**Sus scrofa MYL6 – Myosin light polypeptide 6 [P60662]**

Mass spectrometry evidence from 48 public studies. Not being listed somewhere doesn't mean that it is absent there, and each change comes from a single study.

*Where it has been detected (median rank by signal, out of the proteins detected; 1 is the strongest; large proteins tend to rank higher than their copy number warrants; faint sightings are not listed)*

  artery; no. 24 of 2100 (1 study)
  muscle satellite cells; no. 29 of 2700 (1 study)
  glomerulus; no. 21 of 1400 (1 study)
  lung lower lobe; no. 34 of 3200 (1 study)
  lung upper lobe; no. 43 of 2900 (1 study)
  pancreatic ductal organoids; no. 96 of 8300 (1 study)
  peripheral blood mononuclear cells; no. 67 of 2800 (1 study)
  jejunum (Sus scrofa domesticus with Porcine epidemic diarrhea virus); no. 47 of 1300 (1 study)
  airway leukocytes; no. 75 of 2400 (1 study)
  jejunum; no. 93 of 3500 (1 study)
  pancreas; no. 150 of 6500 (2 studies, 110 to 180)
  lung; no. 120 of 4200 (2 studies, 52 to 190)
  jejunum; no. 69 of 1300 (1 study)
  proximal colon; no. 120 of 3500 (1 study)
  endometrium; no. 160 of 5100 (1 study)
  ileum; no. 150 of 3300 (1 study)
  small intestine submucosa; no. 96 of 1300 (1 study)
  cecum; no. 190 of 3500 (1 study)
  adenohypophysis; no. 170 of 2600 (1 study)
  longissimus dorsi muscle; no. 260 of 5100 (1 study)
  distal colon; no. 230 of 3200 (1 study)
  anterior pituitary cells; no. 400 of 6400 (1 study)
  duodenum; no. 300 of 3500 (1 study)
  blood plasma; no. 170 of 1000 (1 study)
  left ventricle; no. 380 of 5000 (1 study)
  right ventricle; no. 390 of 5000 (1 study)
  maxillary alveolar bone; no. 120 of 430 (1 study)
  bladder urothelium; no. 130 of 490 (1 study)
  right atrium; no. 420 of 5200 (1 study)
  breast; no. 300 of 2200 (1 study)
  heart left ventricle; no. 320 of 2400 (2 studies, 270 to 380)
  fermented sausage (Sus scrofa with Lactococcus lactis); no. 290 of 1900 (1 study)
  articular cartilage; no. 150 of 520 (1 study)
  left atrium; no. 530 of 5200 (1 study)
  stomach fundus; no. 360 of 2400 (1 study)
  granulosa cells; no. 460 of 3700 (2 studies, 420 to 490)
  mandibular alveolar bone; no. 150 of 400 (1 study)
  skeletal muscle; no. 330 of 1800 (4 studies, 160 to 390)
  vocal fold; no. 320 of 1600 (1 study)
  heart; no. 300 of 1400 (1 study)
  liver; no. 330 of 1500 (1 study)
  heart; no. 360 of 1700 (3 studies, 330 to 440)
  IPEC-J2 cells (Sus scrofa with Salmonella enterica); no. 410 of 2100 (1 study)
  stomach pylorus; no. 520 of 3000 (1 study)
  cerebral cortex; no. 640 of 4600 (1 study)
  skeletal muscle (thigh); no. 410 of 1700 (1 study)
  skeletal muscle (upper arm); no. 390 of 1600 (1 study)
  caudate nucleus; no. 790 of 5100 (1 study)
  kidney; no. 650 of 3300 (1 study)
  retina; no. 280 of 630 (2 studies, 250 to 320)
  IPEC-J2 cells; no. 520 of 2000 (1 study)
  liver; no. 530 of 1900 (1 study)
  biceps femoris muscle; no. 380 of 910 (1 study)
  triceps brachii muscle; no. 450 of 950 (1 study)
  pituitary gland; no. 1700 of 6400 (1 study)

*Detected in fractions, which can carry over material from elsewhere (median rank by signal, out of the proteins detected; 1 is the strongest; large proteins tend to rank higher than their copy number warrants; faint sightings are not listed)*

  stomach, extracellular matrix; no. 3 of 560 (1 study)
  stomach, decellularized extracellular matrix; no. 3 of 310 (1 study)
  small intestine, extracellular matrix; no. 44 of 700 (1 study)
  esophagus, decellularized extracellular matrix; no. 22 of 93 (1 study)
  artery, decellularized extracellular matrix; no. 120 of 2400 (1 study)
  small intestine, decellularized extracellular matrix; no. 58 of 320 (1 study)
  kidney, cytosol; no. 220 of 1600 (1 study)
  seminal plasma, extracellular vesicles; no. 280 of 1500 (4 studies, 180 to 290)
  gastric parietal cells, tubulovesicles; no. 420 of 2400 (1 study)
  liver, microsomes; no. 280 of 1000 (2 studies, 45 to 510)
  gastric parietal cells, stimulation-associated vesicles; no. 440 of 2400 (1 study)

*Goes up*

  liver microsomes of Göttingen minipigs | postnatal day 3 vs adult | 1.6× (n=4)
  liver microsomes of Göttingen minipigs | postnatal day 1 vs adult | 1.8× (n=4)
  liver microsomes of Göttingen minipigs | gestational day 108 vs adult | 1.6× (n=4)
  skeletal muscle of domestic pigs | DMD exon 52 deletion vs wild type, younger than 1 week | 1.7× (n=4)
  skeletal muscle of domestic pigs | DMD exon 52 deletion vs wild type, 4 months old | 2.7× (n=4)

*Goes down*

  blood plasma of female Yorkshire pigs depleted of abundant proteins, 36 h into the experiment | abdominal sepsis with early APRV vs sham laparotomy | 2.1× (n=4)